REEP3 (Receptor expression-enhancing protein) in Sus scrofa [A0A286ZPL3]

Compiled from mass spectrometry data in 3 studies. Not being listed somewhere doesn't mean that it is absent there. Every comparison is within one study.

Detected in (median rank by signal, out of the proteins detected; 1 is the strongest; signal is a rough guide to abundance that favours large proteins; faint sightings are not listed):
* endometrium [rank 3400 of 5100 (1 study)]
* pituitary gland [rank 3900 of 6400 (1 study)]
* pancreatic ductal organoids [rank 5200 of 8300 (1 study)]